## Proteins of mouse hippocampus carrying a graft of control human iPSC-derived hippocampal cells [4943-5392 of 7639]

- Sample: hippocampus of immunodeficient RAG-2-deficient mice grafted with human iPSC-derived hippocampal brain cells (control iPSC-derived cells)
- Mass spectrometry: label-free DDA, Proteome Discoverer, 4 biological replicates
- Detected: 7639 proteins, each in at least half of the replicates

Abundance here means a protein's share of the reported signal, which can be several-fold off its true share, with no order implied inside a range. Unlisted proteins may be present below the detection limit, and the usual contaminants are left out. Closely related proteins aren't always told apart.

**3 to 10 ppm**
ABCF3 (ATP-binding cassette sub-family F member 3) from Homo sapiens; Abhd6 (Monoacylglycerol lipase ABHD6) from Mus musculus; ABI2 (Abl interactor 2) from Homo sapiens; ACOT1 (Acyl-coenzyme A thioesterase 1) from Homo sapiens; Acsl4 (Long-chain-fatty-acid--CoA ligase 4) from Mus musculus; Actl6a (Actin-like protein 6A) from Mus musculus; Actr10 (Actin-related protein 10) from Mus musculus; ACTR3B (Actin-related protein 3B) from Homo sapiens; Acy1 (Aminoacylase-1) from Mus musculus; Acyp2 (Acylphosphatase-2) from Mus musculus; ADCY8 (Adenylate cyclase type 8) from Homo sapiens; ADGRB2 (Adhesion G protein-coupled receptor B2) from Homo sapiens; ADNP (Activity-dependent neuroprotector homeobox protein) from Homo sapiens; Afg3l2 (Mitochondrial inner membrane m-AAA protease component AFG3L2) from Mus musculus; Agfg2 (Arf-GAP domain and FG repeat-containing protein 2) from Mus musculus; AKAP5 (A-kinase anchor protein 5) from Homo sapiens; ALG1 (Chitobiosyldiphosphodolichol beta-mannosyltransferase) from Homo sapiens; Ampd2 (AMP deaminase 2) from Mus musculus; Ap1s2 (AP-1 complex subunit sigma-2) from Mus musculus; AP3B1 (AP-3 complex subunit beta-1) from Homo sapiens; Apool (MICOS complex subunit Mic27) from Mus musculus; Aqp1 (Aquaporin-1) from Mus musculus.
ARGLU1 (Arginine and glutamate-rich protein 1) from Homo sapiens; ARL10 (ADP-ribosylation factor-like protein 10) from Homo sapiens; ARL2BP (ADP-ribosylation factor-like protein 2-binding protein) from Homo sapiens; ARMC6 (Armadillo repeat-containing protein 6) from Homo sapiens; ARPIN (Arpin) from Homo sapiens; ARRB2 (Beta-arrestin-2) from Homo sapiens; ASPH (Aspartyl/asparaginyl beta-hydroxylase) from Homo sapiens; ATE1 (Arginyl-tRNA--protein transferase 1) from Homo sapiens; Atg5 (Autophagy protein 5) from Mus musculus; ATG9A (Autophagy-related protein 9A) from Homo sapiens; ATL3 (Atlastin-3) from Homo sapiens; BAG6 (Large proline-rich protein BAG6) from Homo sapiens; BBOX1 (Gamma-butyrobetaine dioxygenase) from Homo sapiens; Bcam (Basal cell adhesion molecule) from Mus musculus; Bcap31 (B-cell receptor-associated protein 31) from Mus musculus; BCAR1 (Breast cancer anti-estrogen resistance protein 1) from Homo sapiens; Bltp3b (Bridge-like lipid transfer protein family member 3B) from Mus musculus; Cadm4 (Cell adhesion molecule 4) from Mus musculus; Capns1 (Calpain small subunit 1) from Mus musculus; Cbr4 (3-oxoacyl-[acyl-carrier-protein] reductase) from Mus musculus; CCDC127 (Coiled-coil domain-containing protein 127) from Homo sapiens; CCDC47 (PAT complex subunit CCDC47) from Homo sapiens.
CCNYL1 (Cyclin-Y-like protein 1) from Homo sapiens; CCSAP (Centriole, cilia and spindle-associated protein) from Homo sapiens; CCZ1B (Vacuolar fusion protein CCZ1 homolog B) from Homo sapiens; Cd47 (Leukocyte surface antigen CD47) from Mus musculus; CD82 (CD82 antigen) from Homo sapiens; Cdc37 (Hsp90 co-chaperone Cdc37) from Mus musculus; Cdc42se2 (CDC42 small effector protein 2) from Mus musculus; CELF4 (CUGBP Elav-like family member 4) from Homo sapiens; CENPVL2 (Centromere protein V-like protein 2) from Homo sapiens; CERT1 (Ceramide transfer protein) from Homo sapiens; CFDP1 (Craniofacial development protein 1) from Homo sapiens; CHERP (Calcium homeostasis endoplasmic reticulum protein) from Homo sapiens; CHGA (Chromogranin-A) from Homo sapiens; CHGB (Secretogranin-1) from Homo sapiens; CHID1 (Chitinase domain-containing protein 1) from Homo sapiens; Cisd3 (CDGSH iron-sulfur domain-containing protein 3, mitochondrial) from Mus musculus; Cit (Citron Rho-interacting kinase) from Mus musculus; Ckap4 (Cytoskeleton-associated protein 4) from Mus musculus; Ckap5 (Cytoskeleton-associated protein 5) from Mus musculus; Cmtm5 (CKLF-like MARVEL transmembrane domain-containing protein 5) from Mus musculus; CNN2 (Calponin-2) from Homo sapiens; CNOT4 (CCR4-NOT transcription complex subunit 4) from Homo sapiens.
CNTFR (Ciliary neurotrophic factor receptor subunit alpha) from Homo sapiens; COL5A2 (Collagen alpha-2(V) chain) from Homo sapiens; Coq8a (Atypical kinase COQ8A, mitochondrial) from Mus musculus; COQ9 (Ubiquinone biosynthesis protein COQ9, mitochondrial) from Homo sapiens; Cox7a2 (Cytochrome c oxidase subunit 7A2, mitochondrial) from Mus musculus; COX7C (Cytochrome c oxidase subunit 7C, mitochondrial) from Homo sapiens; Cpeb3 (Cytoplasmic polyadenylation element-binding protein 3) from Mus musculus; Cpne9 (Copine-9) from Mus musculus; CPT1C (Palmitoyl thioesterase CPT1C) from Homo sapiens; Cpt1c (Palmitoyl thioesterase CPT1C) from Mus musculus; CRABP2 (Cellular retinoic acid-binding protein 2) from Homo sapiens; Crat (Carnitine O-acetyltransferase) from Mus musculus; Cryzl2 (Quinone oxidoreductase-like protein 2) from Mus musculus; CTH (Cystathionine gamma-lyase) from Homo sapiens; Ctsa (Lysosomal protective protein) from Mus musculus; CTSA (Lysosomal protective protein) from Homo sapiens; CTTNBP2 (Cortactin-binding protein 2) from Homo sapiens; CYBRD1 (Plasma membrane ascorbate-dependent reductase CYBRD1) from Homo sapiens; DDX21 (Nucleolar RNA helicase 2) from Homo sapiens; DDX39A (ATP-dependent RNA helicase DDX39A) from Homo sapiens; Ddx3x (ATP-dependent RNA helicase DDX3X) from Mus musculus; DERL1 (Derlin-1) from Homo sapiens.
Dgke (Diacylglycerol kinase epsilon) from Mus musculus; Dgki (Diacylglycerol kinase iota) from Mus musculus; DICER1 (Endoribonuclease Dicer) from Homo sapiens; DIS3 (Exosome complex exonuclease RRP44) from Homo sapiens; Dlgap4 (Disks large-associated protein 4) from Mus musculus; DMXL1 (DmX-like protein 1) from Homo sapiens; DNAJC12 (DnaJ homolog subfamily C member 12) from Homo sapiens; DNAJC3 (DnaJ homolog subfamily C member 3) from Homo sapiens; Dpp3 (Dipeptidyl peptidase 3) from Mus musculus; Dtna (Dystrobrevin alpha) from Mus musculus; Dync1i2 (Cytoplasmic dynein 1 intermediate chain 2) from Mus musculus; ECSIT (Evolutionarily conserved signaling intermediate in Toll pathway, mitochondrial) from Homo sapiens; Efhd2 (EF-hand domain-containing protein D2) from Mus musculus; EIF2B5 (Translation initiation factor eIF2B subunit epsilon) from Homo sapiens; Eif4g1 (Eukaryotic translation initiation factor 4 gamma 1) from Mus musculus; ELOB (Elongin-B) from Homo sapiens; EMC4 (ER membrane protein complex subunit 4) from Homo sapiens; Emc6 (ER membrane protein complex subunit 6) from Mus musculus; Entpd2 (Ectonucleoside triphosphate diphosphohydrolase 2) from Mus musculus; EPB41 (Protein 4.1) from Homo sapiens; Epn1 (Epsin-1) from Mus musculus; EPS15 (Epidermal growth factor receptor substrate 15) from Homo sapiens.
Exoc7 (Exocyst complex component 7) from Mus musculus; EXOC8 (Exocyst complex component 8) from Homo sapiens; FAH (Fumarylacetoacetase) from Homo sapiens; FAM107B (Protein FAM107B) from Homo sapiens; FAM114A2 (Protein FAM114A2) from Homo sapiens; FAM136A (Protein FAM136A) from Homo sapiens; FAM210A (Protein FAM210A) from Homo sapiens; FAM234A (Protein FAM234A) from Homo sapiens; FBLN5 (Fibulin-5) from Homo sapiens; Fbxo45 (F-box/SPRY domain-containing protein 1) from Mus musculus; FDX2 (Ferredoxin-2, mitochondrial) from Homo sapiens; Fgf13 (Fibroblast growth factor 13) from Mus musculus; FHIT (Bis(5'-adenosyl)-triphosphatase) from Homo sapiens; Flot1 (Flotillin-1) from Mus musculus; Foxk1 (Forkhead box protein K1) from Mus musculus; FUNDC1 (FUN14 domain-containing protein 1) from Homo sapiens; FXN (Frataxin, mitochondrial) from Homo sapiens; Fzd7 (Frizzled-7) from Mus musculus; G6pdx (Glucose-6-phosphate 1-dehydrogenase X) from Mus musculus; Gaa (Lysosomal alpha-glucosidase) from Mus musculus; GABRA5 (Gamma-aminobutyric acid receptor subunit alpha-5) from Homo sapiens; GADD45GIP1 (Large ribosomal subunit protein mL64) from Homo sapiens.
GALM (Galactose mutarotase) from Homo sapiens; GAPDHS (Glyceraldehyde-3-phosphate dehydrogenase, testis-specific) from Homo sapiens; GAREM1 (GRB2-associated and regulator of MAPK protein 1) from Homo sapiens; GBA2 (Non-lysosomal glucosylceramidase) from Homo sapiens; GBF1 (Golgi-specific brefeldin A-resistance guanine nucleotide exchange factor 1) from Homo sapiens; GDAP1L1 (Ganglioside-induced differentiation-associated protein 1-like 1) from Homo sapiens; Gdpd1 (Lysophospholipase D GDPD1) from Mus musculus; GDPD5 (Glycerophosphodiester phosphodiesterase domain-containing protein 5) from Homo sapiens; Glrx (Glutaredoxin-1) from Mus musculus; GLRX5 (Glutaredoxin-related protein 5, mitochondrial) from Homo sapiens; Gna13 (Guanine nucleotide-binding protein subunit alpha-13) from Mus musculus; GOLGA2 (Golgin subfamily A member 2) from Homo sapiens; Golga2 (Golgin subfamily A member 2) from Mus musculus; GOLGA7B (Golgin subfamily A member 7B) from Mus musculus; GPAT4 (Glycerol-3-phosphate acyltransferase 4) from Homo sapiens; GRID1 (Glutamate receptor ionotropic, delta-1) from Homo sapiens; GRIN2B (Glutamate receptor ionotropic, NMDA 2B) from Homo sapiens; GRK3 (G protein-coupled receptor kinase 3) from Homo sapiens; Grm5 (Metabotropic glutamate receptor 5) from Mus musculus; GSTA4 (Glutathione S-transferase A4) from Homo sapiens; GSTK1 (Glutathione S-transferase kappa 1) from Homo sapiens; H1-5 (Histone H1.5) from Mus musculus.
HABP4 (Intracellular hyaluronan-binding protein 4) from Homo sapiens; HACD2 (Very-long-chain (3R)-3-hydroxyacyl-CoA dehydratase 2) from Homo sapiens; Hadh (Hydroxyacyl-coenzyme A dehydrogenase, mitochondrial) from Mus musculus; HARS2 (Histidine--tRNA ligase, mitochondrial) from Homo sapiens; Hcn2 (Potassium/sodium hyperpolarization-activated cyclic nucleotide-gated channel 2) from Mus musculus; Hdhd3 (Haloacid dehalogenase-like hydrolase domain-containing protein 3) from Mus musculus; Hgs (Hepatocyte growth factor-regulated tyrosine kinase substrate) from Mus musculus; HIF1AN (Hypoxia-inducible factor 1-alpha inhibitor) from Homo sapiens; HOMER1 (Homer protein homolog 1) from Homo sapiens; HOMER2 (Homer protein homolog 2) from Homo sapiens; Hpcal1 (Hippocalcin-like protein 1) from Mus musculus; Hprt1 (Hypoxanthine-guanine phosphoribosyltransferase) from Mus musculus; HSD17B8 ((3R)-3-hydroxyacyl-CoA dehydrogenase) from Homo sapiens; Hspa2 (Heat shock-related 70 kDa protein 2) from Mus musculus; Hspa5 (Endoplasmic reticulum chaperone BiP) from Mus musculus; Htra1 (Serine protease HTRA1) from Mus musculus; Htra2 (Serine protease HTRA2, mitochondrial) from Mus musculus; IFT27 (Intraflagellar transport protein 27 homolog) from Homo sapiens; IGSF9B (Protein turtle homolog B) from Homo sapiens; Ik (Protein Red) from Mus musculus; ILKAP (Integrin-linked kinase-associated serine/threonine phosphatase 2C) from Homo sapiens; Inpp5f (Phosphatidylinositide phosphatase SAC2) from Mus musculus.
Iqgap2 (Ras GTPase-activating-like protein IQGAP2) from Mus musculus; IQSEC3 (IQ motif and SEC7 domain-containing protein 3) from Homo sapiens; Jup (Junction plakoglobin) from Mus musculus; Kcna2 (Potassium voltage-gated channel subfamily A member 2) from Mus musculus; KERA (Keratocan) from Homo sapiens; KIAA1549L (UPF0606 protein KIAA1549L) from Homo sapiens; Kiaa1671 (Uncharacterized protein KIAA1671) from Mus musculus; Kif5b (Kinesin-1 heavy chain) from Mus musculus; Kif5c (Kinesin heavy chain isoform 5C) from Mus musculus; Klc1 (Kinesin light chain 1) from Mus musculus; Lama1 (Laminin subunit alpha-1) from Mus musculus; Lama5 (Laminin subunit alpha-5) from Mus musculus; Lamp2 (Lysosome-associated membrane glycoprotein 2) from Mus musculus; LETMD1 (LETM1 domain-containing protein 1) from Homo sapiens; LMAN2L (VIP36-like protein) from Homo sapiens; LPAR1 (Lysophosphatidic acid receptor 1) from Homo sapiens; LPGAT1 (Acyl-CoA:lysophosphatidylglycerol acyltransferase 1) from Homo sapiens; LRFN1 (Leucine-rich repeat and fibronectin type III domain-containing protein 1) from Homo sapiens; LRIG1 (Leucine-rich repeats and immunoglobulin-like domains protein 1) from Homo sapiens; Lrrc57 (Leucine-rich repeat-containing protein 57) from Mus musculus; LRRC73 (Leucine-rich repeat-containing protein 73) from Homo sapiens; Lum (Lumican) from Mus musculus.
Lyrm4 (LYR motif-containing protein 4) from Mus musculus; LYRM9 (LYR motif-containing protein 9) from Homo sapiens; LZTS3 (Leucine zipper putative tumor suppressor 3) from Homo sapiens; MACROD1 (ADP-ribose glycohydrolase MACROD1) from Homo sapiens; Maob (Amine oxidase [flavin-containing] B) from Mus musculus; MAP2K1 (Dual specificity mitogen-activated protein kinase kinase 1) from Homo sapiens; Map2k4 (Dual specificity mitogen-activated protein kinase kinase 4) from Mus musculus; MAP3K7 (Mitogen-activated protein kinase kinase kinase 7) from Homo sapiens; Map4k3 (Mitogen-activated protein kinase kinase kinase kinase 3) from Mus musculus; MAP4K5 (Mitogen-activated protein kinase kinase kinase kinase 5) from Homo sapiens; Map7 (Ensconsin) from Mus musculus; Mccc1 (Methylcrotonoyl-CoA carboxylase subunit alpha, mitochondrial) from Mus musculus; Me2 (NAD-dependent malic enzyme, mitochondrial) from Mus musculus; MEGF8 (Multiple epidermal growth factor-like domains protein 8) from Homo sapiens; Mfap1b (Microfibrillar-associated protein 1B) from Mus musculus; MGRN1 (E3 ubiquitin-protein ligase MGRN1) from Homo sapiens; MINK1 (Misshapen-like kinase 1) from Homo sapiens; MMAB (Corrinoid adenosyltransferase MMAB) from Homo sapiens; MMGT1 (ER membrane protein complex subunit 5) from Homo sapiens; MMP3 (Stromelysin-1) from Homo sapiens; Mmut (Methylmalonyl-CoA mutase, mitochondrial) from Mus musculus; MOSPD2 (Motile sperm domain-containing protein 2) from Homo sapiens.
MRPL14 (Large ribosomal subunit protein uL14m) from Homo sapiens; MRPL18 (Large ribosomal subunit protein uL18m) from Homo sapiens; Mrpl2 (Large ribosomal subunit protein uL2m) from Mus musculus; MRPL24 (Large ribosomal subunit protein uL24m) from Homo sapiens; MRPL27 (Large ribosomal subunit protein bL27m) from Homo sapiens; MRPL30 (Large ribosomal subunit protein uL30m) from Homo sapiens; MRPL32 (Large ribosomal subunit protein bL32m) from Homo sapiens; MRPS15 (Small ribosomal subunit protein uS15m) from Homo sapiens; MRPS17 (Small ribosomal subunit protein uS17m) from Homo sapiens; MRPS25 (Small ribosomal subunit protein mS25) from Homo sapiens; MRPS30 (Large ribosomal subunit protein mL65) from Homo sapiens; MRPS5 (Small ribosomal subunit protein uS5m) from Homo sapiens; Msrb2 (Methionine-R-sulfoxide reductase B2, mitochondrial) from Mus musculus; Mtch1 (Mitochondrial carrier homolog 1) from Mus musculus; MTMR6 (Phosphatidylinositol-3,5-bisphosphate 3-phosphatase MTMR6) from Homo sapiens; Mtx2 (Metaxin-2) from Mus musculus; Mydgf (Myeloid-derived growth factor) from Mus musculus; Naa25 (N-alpha-acetyltransferase 25, NatB auxiliary subunit) from Mus musculus; NAA35 (N-alpha-acetyltransferase 35, NatC auxiliary subunit) from Homo sapiens; NAT14 (Probable N-acetyltransferase 14) from Homo sapiens; Ndufaf2 (NADH dehydrogenase [ubiquinone] 1 alpha subcomplex assembly factor 2) from Mus musculus; NDUFAF6 (NADH dehydrogenase (ubiquinone) complex I, assembly factor 6) from Homo sapiens.
Nek7 (Serine/threonine-protein kinase Nek7) from Mus musculus; Nell2 (Protein kinase C-binding protein NELL2) from Mus musculus; Nid2 (Nidogen-2) from Mus musculus; Nit1 (Deaminated glutathione amidase) from Mus musculus; NKRF (NF-kappa-B-repressing factor) from Homo sapiens; NLRX1 (NLR family member X1) from Homo sapiens; NOCT (Nocturnin) from Homo sapiens; NR4A3 (Nuclear receptor subfamily 4 group A member 3) from Homo sapiens; NRAP (Nebulin-related-anchoring protein) from Homo sapiens; NSUN2 (RNA cytosine C(5)-methyltransferase NSUN2) from Homo sapiens; NT5C3A (Cytosolic 5'-nucleotidase 3A) from Homo sapiens; NTNG2 (Netrin-G2) from Homo sapiens; NUDT16L1 (Tudor-interacting repair regulator protein) from Homo sapiens; NUDT19 (Acyl-coenzyme A diphosphatase NUDT19) from Homo sapiens; Nudt3 (Diphosphoinositol polyphosphate phosphohydrolase 1) from Mus musculus; Nudt4 (Diphosphoinositol polyphosphate phosphohydrolase 2) from Mus musculus; NUFIP2 (FMR1-interacting protein NUFIP2) from Homo sapiens; Nup62 (Nuclear pore glycoprotein p62) from Mus musculus; NUP85 (Nuclear pore complex protein Nup85) from Homo sapiens; Nwd2 (NACHT and WD repeat domain-containing protein 2) from Mus musculus; Ociad1 (OCIA domain-containing protein 1) from Mus musculus; ODAD2 (Outer dynein arm-docking complex subunit 2) from Homo sapiens.
OSBPL11 (Oxysterol-binding protein-related protein 11) from Homo sapiens; Osbpl2 (Oxysterol-binding protein-related protein 2) from Mus musculus; OTUD7A (OTU domain-containing protein 7A) from Homo sapiens; PABPC1L2A (Polyadenylate-binding protein 1-like 2) from Homo sapiens; Pak1 (Serine/threonine-protein kinase PAK 1) from Mus musculus; PAXX (Protein PAXX) from Homo sapiens; PCDH10 (Protocadherin-10) from Homo sapiens; PCDH19 (Protocadherin-19) from Homo sapiens; Pcna (Proliferating cell nuclear antigen) from Mus musculus; Pcp4 (Calmodulin regulator protein PCP4) from Mus musculus; Pcyox1l (Prenylcysteine oxidase 1-like) from Mus musculus; Pdlim4 (PDZ and LIM domain protein 4) from Mus musculus; PDXDC1 (Pyridoxal-dependent decarboxylase domain-containing protein 1) from Homo sapiens; PDZD8 (PDZ domain-containing protein 8) from Homo sapiens; Pepd (Xaa-Pro dipeptidase) from Mus musculus; PEX16 (Peroxisomal membrane protein PEX16) from Homo sapiens; Pgam5 (Serine/threonine-protein phosphatase PGAM5, mitochondrial) from Mus musculus; PGK2 (Phosphoglycerate kinase 2) from Homo sapiens; Phf6 (PHD finger protein 6) from Mus musculus; PIK3R1 (Phosphatidylinositol 3-kinase regulatory subunit alpha) from Homo sapiens; PIP4K2A (Phosphatidylinositol 5-phosphate 4-kinase type-2 alpha) from Homo sapiens; PIP4P1 (Type 1 phosphatidylinositol 4,5-bisphosphate 4-phosphatase) from Homo sapiens.
PIP5K1A (Phosphatidylinositol 4-phosphate 5-kinase type-1 alpha) from Homo sapiens; PJA2 (E3 ubiquitin-protein ligase Praja-2) from Homo sapiens; PLSCR4 (Phospholipid scramblase 4) from Homo sapiens; Plxna1 (Plexin-A1) from Mus musculus; PNPLA6 (Patatin-like phospholipase domain-containing protein 6) from Homo sapiens; POLR2A (DNA-directed RNA polymerase II subunit RPB1) from Homo sapiens; PPFIA1 (Liprin-alpha-1) from Homo sapiens; Ppfia3 (Liprin-alpha-3) from Mus musculus; Ppme1 (Protein phosphatase methylesterase 1) from Mus musculus; Ppp1r8 (Nuclear inhibitor of protein phosphatase 1) from Mus musculus; PPP3CC (Serine/threonine-protein phosphatase 2B catalytic subunit gamma isoform) from Homo sapiens; Praf2 (PRA1 family protein 2) from Mus musculus; Prelp (Prolargin) from Mus musculus; PRKAB1 (5'-AMP-activated protein kinase subunit beta-1) from Homo sapiens; PRKAR1B (cAMP-dependent protein kinase type I-beta regulatory subunit) from Homo sapiens; PRMT2 (Protein arginine N-methyltransferase 2) from Homo sapiens; Prmt8 (Protein arginine N-methyltransferase 8) from Mus musculus; Prodh (Proline dehydrogenase 1, mitochondrial) from Mus musculus; Prpf38a (Pre-mRNA-splicing factor 38A) from Mus musculus; Psmb7 (Proteasome subunit beta type-7) from Mus musculus; PSMB8 (Proteasome subunit beta type-8) from Homo sapiens; Psmd3 (26S proteasome non-ATPase regulatory subunit 3) from Mus musculus.
Ptges2 (Prostaglandin E synthase 2) from Mus musculus; Ptgr3 (Prostaglandin reductase-3) from Mus musculus; Ptma (Prothymosin alpha) from Mus musculus; PTPN12 (Tyrosine-protein phosphatase non-receptor type 12) from Homo sapiens; PTPRO (Receptor-type tyrosine-protein phosphatase O) from Homo sapiens; PTX3 (Pentraxin-related protein PTX3) from Homo sapiens; PUDP (Pseudouridine-5'-phosphatase) from Homo sapiens; Pvalb (Parvalbumin alpha) from Mus musculus; PVR (Poliovirus receptor) from Homo sapiens; Q8C3W1 (Uncharacterized protein C1orf198 homolog) from Mus musculus; QTRT1 (Queuine tRNA-ribosyltransferase catalytic subunit 1) from Homo sapiens; R3HDM2 (R3H domain-containing protein 2) from Homo sapiens; Rab11a (Ras-related protein Rab-11A) from Mus musculus; Rab27b (Ras-related protein Rab-27B) from Mus musculus; Rab3gap1 (Rab3 GTPase-activating protein catalytic subunit) from Mus musculus; RAB9A (Ras-related protein Rab-9A) from Homo sapiens; Rangap1 (Ran GTPase-activating protein 1) from Mus musculus; Rap1gap2 (Rap1 GTPase-activating protein 2) from Mus musculus; RBP4 (Retinol-binding protein 4) from Homo sapiens; Reep5 (Receptor expression-enhancing protein 5) from Mus musculus; RETSAT (All-trans-retinol 13,14-reductase) from Homo sapiens; Rnf141 (RING finger protein 141) from Mus musculus.
Rnf25 (E3 ubiquitin-protein ligase RNF25) from Mus musculus; Rpl21 (Large ribosomal subunit protein eL21) from Mus musculus; RPL26L1 (Ribosomal protein uL24-like) from Homo sapiens; RPL28 (Large ribosomal subunit protein eL28) from Homo sapiens; RPL36AL (Ribosomal protein eL42-like) from Homo sapiens; Rplp0 (Large ribosomal subunit protein uL10) from Mus musculus; Rps21 (Small ribosomal subunit protein eS21) from Mus musculus; RTN4IP1 (NAD(P)H oxidoreductase RTN4IP1, mitochondrial) from Homo sapiens; RTRAF (RNA transcription, translation and transport factor protein) from Homo sapiens; S100a13 (Protein S100-A13) from Mus musculus; Sae1 (SUMO-activating enzyme subunit 1) from Mus musculus; SCG2 (Secretogranin-2) from Homo sapiens; SCN3A (Sodium channel protein type 3 subunit alpha) from Homo sapiens; SCO2 (Protein SCO2 homolog, mitochondrial) from Homo sapiens; Scp2 (Sterol carrier protein 2) from Mus musculus; Scrg1 (Scrapie-responsive protein 1) from Mus musculus; SDC2 (Syndecan-2) from Homo sapiens; Sdhd (Succinate dehydrogenase [ubiquinone] cytochrome b small subunit, mitochondrial) from Mus musculus; SDSL (Serine dehydratase-like) from Homo sapiens; SEC63 (Translocation protein SEC63 homolog) from Homo sapiens; Selenof (Selenoprotein F) from Mus musculus; SEMA4G (Semaphorin-4G) from Homo sapiens.
Sh3bgrl (Adapter Sh3bgrl) from Mus musculus; SH3PXD2A (SH3 and PX domain-containing protein 2A) from Homo sapiens; SHFL (Shiftless antiviral inhibitor of ribosomal frameshifting protein) from Homo sapiens; Shisa6 (Protein shisa-6) from Mus musculus; Shisa7 (Protein shisa-7) from Mus musculus; SLC16A7 (Monocarboxylate transporter 2) from Homo sapiens; SLC22A17 (Solute carrier family 22 member 17) from Homo sapiens; SLC25A18 (Mitochondrial glutamate carrier 2) from Homo sapiens; Slc30a1 (Proton-coupled zinc antiporter SLC30A1) from Mus musculus; SLC30A1 (Proton-coupled zinc antiporter SLC30A1) from Homo sapiens; Slc4a7 (Sodium bicarbonate cotransporter 3) from Mus musculus; SLC6A15 (Sodium-dependent neutral amino acid transporter B(0)AT2) from Homo sapiens; Slc9a1 (Sodium/hydrogen exchanger 1) from Mus musculus; SLC9A7 (Sodium/hydrogen exchanger 7) from Homo sapiens; Slk (STE20-like serine/threonine-protein kinase) from Mus musculus; Smarcb1 (SWI/SNF-related matrix-associated actin-dependent regulator of chromatin subfamily B member 1) from Mus musculus; Sms (Spermine synthase) from Mus musculus; SNX15 (Sorting nexin-15) from Homo sapiens; SNX17 (Sorting nexin-17) from Homo sapiens; Snx9 (Sorting nexin-9) from Mus musculus; Sod3 (Extracellular superoxide dismutase [Cu-Zn]) from Mus musculus; Sort1 (Sortilin) from Mus musculus.
SPAST (Spastin) from Homo sapiens; SPECC1L (Cytospin-A) from Homo sapiens; SPEG (Striated muscle preferentially expressed protein kinase) from Homo sapiens; SPIN1 (Spindlin-1) from Homo sapiens; Src (Proto-oncogene tyrosine-protein kinase Src) from Mus musculus; Srm (Spermidine synthase) from Mus musculus; SRRM1 (Serine/arginine repetitive matrix protein 1) from Homo sapiens; Ssb (Lupus La protein homolog) from Mus musculus; SSU72 (RNA polymerase II subunit A C-terminal domain phosphatase SSU72) from Homo sapiens; STAC2 (SH3 and cysteine-rich domain-containing protein 2) from Homo sapiens; Stim2 (Stromal interaction molecule 2) from Mus musculus; Stmn1 (Stathmin) from Mus musculus; STS (Steryl-sulfatase) from Homo sapiens; Stxbp3 (Syntaxin-binding protein 3) from Mus musculus; STXBP5L (Syntaxin-binding protein 5-like) from Homo sapiens; Suclg2 (Succinate--CoA ligase [GDP-forming] subunit beta, mitochondrial) from Mus musculus; Syn3 (Synapsin-3) from Mus musculus; Syne2 (Nesprin-2) from Mus musculus; SYPL1 (Synaptophysin-like protein 1) from Homo sapiens; Syvn1 (E3 ubiquitin-protein ligase synoviolin) from Mus musculus; Tars3 (Threonine--tRNA ligase 2, cytoplasmic) from Mus musculus; TBC1D23 (TBC1 domain family member 23) from Homo sapiens.
Tbca (Tubulin-specific chaperone A) from Mus musculus; TBL2 (Transducin beta-like protein 2) from Homo sapiens; TCEAL2 (Transcription elongation factor A protein-like 2) from Homo sapiens; Tceal5 (Transcription elongation factor A protein-like 5) from Mus musculus; Tfam (Transcription factor A, mitochondrial) from Mus musculus; Them4 (Acyl-coenzyme A thioesterase THEM4) from Mus musculus; Tia1 (Cytotoxic granule associated RNA binding protein TIA1) from Mus musculus; TIMM21 (Mitochondrial import inner membrane translocase subunit Tim21) from Homo sapiens; Timm29 (Mitochondrial import inner membrane translocase subunit Tim29) from Mus musculus; TK2 (Thymidine kinase 2, mitochondrial) from Homo sapiens; TLE4 (Transducin-like enhancer protein 4) from Homo sapiens; TMCC1 (Transmembrane and coiled-coil domains protein 1) from Homo sapiens; TMEM106B (Transmembrane protein 106B) from Homo sapiens; Tmem126a (Transmembrane protein 126A) from Mus musculus; TMEM178B (Transmembrane protein 178B) from Homo sapiens; TMEM201 (Transmembrane protein 201) from Homo sapiens; TMEM97 (Sigma intracellular receptor 2) from Homo sapiens; Tomm40 (Mitochondrial import receptor subunit TOM40 homolog) from Mus musculus; TP53RK (EKC/KEOPS complex subunit TP53RK) from Homo sapiens; Tpd52 (Tumor protein D52) from Mus musculus; Trap1 (Heat shock protein 75 kDa, mitochondrial) from Mus musculus; Trim2 (Tripartite motif-containing protein 2) from Mus musculus.
Trim28 (Transcription intermediary factor 1-beta) from Mus musculus; Trim3 (Tripartite motif-containing protein 3) from Mus musculus; TRMT112 (Multifunctional methyltransferase subunit TRM112-like protein) from Homo sapiens; TTC3 (E3 ubiquitin-protein ligase TTC3) from Homo sapiens; TUSC2 (Tumor suppressor candidate 2) from Homo sapiens; Txnl1 (Thioredoxin-like protein 1) from Mus musculus; Uap1l1 (UDP-N-acetylhexosamine pyrophosphorylase-like protein 1) from Mus musculus; Uba5 (Ubiquitin-like modifier-activating enzyme 5) from Mus musculus; UBE2J1 (Ubiquitin-conjugating enzyme E2 J1) from Homo sapiens; Unc5a (Netrin receptor UNC5A) from Mus musculus; Uqcr11 (Cytochrome b-c1 complex subunit 10) from Mus musculus; USP9Y (Ubiquitin carboxyl-terminal hydrolase 9Y) from Homo sapiens; VAMP4 (Vesicle-associated membrane protein 4) from Homo sapiens; VASH1 (Tubulinyl-Tyr carboxypeptidase 1) from Homo sapiens; VEZT (Vezatin) from Homo sapiens; Vps11 (Vacuolar protein sorting-associated protein 11 homolog) from Mus musculus; VPS41 (Vacuolar protein sorting-associated protein 41 homolog) from Homo sapiens; Vwa1 (von Willebrand factor A domain-containing protein 1) from Mus musculus; VWA8 (von Willebrand factor A domain-containing protein 8) from Homo sapiens; WARS2 (Tryptophan--tRNA ligase, mitochondrial) from Homo sapiens; Wasf3 (Actin-binding protein WASF3) from Mus musculus; WASH2P (WAS protein family homolog 2) from Homo sapiens.
WASHC4 (WASH complex subunit 4) from Homo sapiens; WDR13 (WD repeat-containing protein 13) from Homo sapiens; WDR18 (WD repeat-containing protein 18) from Homo sapiens; WDR20 (WD repeat-containing protein 20) from Homo sapiens; WDR45B (WD repeat domain phosphoinositide-interacting protein 3) from Homo sapiens; WDR54 (WD repeat-containing protein 54) from Homo sapiens; Zdhhc17 (Palmitoyltransferase ZDHHC17) from Mus musculus; ZFYVE1 (Zinc finger FYVE domain-containing protein 1) from Homo sapiens; ZSCAN18 (Zinc finger and SCAN domain-containing protein 18) from Homo sapiens; Zyx (Zyxin) from Mus musculus.